# Q8SDD9 (PHIKZ023), Pseudomonas phage phiKZ

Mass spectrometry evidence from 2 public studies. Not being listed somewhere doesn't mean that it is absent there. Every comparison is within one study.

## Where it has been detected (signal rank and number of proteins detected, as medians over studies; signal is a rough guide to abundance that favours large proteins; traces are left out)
  cultured cells (Pseudomonas aeruginosa with Pseudomonas phage phiKZ)	rank 1200 of 3000 (2 studies, 800 to 1500)

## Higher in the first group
  Pseudomonas aeruginosa cells grown in culture | phiKZ infection (5 min) vs uninfected, without Juk | 15× (n=3)

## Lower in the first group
  Pseudomonas aeruginosa cells grown in culture | Juk-expressing vs Juk-lacking cells, both infected with phiKZ for 5 min | 8.7× (n=3)